## caps (Capricious, isoform E) in Drosophila melanogaster [A0A0S0WP14]

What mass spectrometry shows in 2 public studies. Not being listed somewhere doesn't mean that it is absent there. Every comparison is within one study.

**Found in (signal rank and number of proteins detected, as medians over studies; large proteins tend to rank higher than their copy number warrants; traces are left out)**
- prepupa	rank 2100 of 6900 (1 study)
- larva	rank 2500 of 5000 (1 study)

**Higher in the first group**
- POLγ exonuclease-deficient mtDNA mutator vs tamas wild-type control [whole third instar Drosophila melanogaster larvae]: 2.6x (n=4)

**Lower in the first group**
- POLγ exonuclease-deficient mtDNA mutator vs tamas wild-type control [fat body of third instar Drosophila melanogaster larvae]: 2.1x (n=4)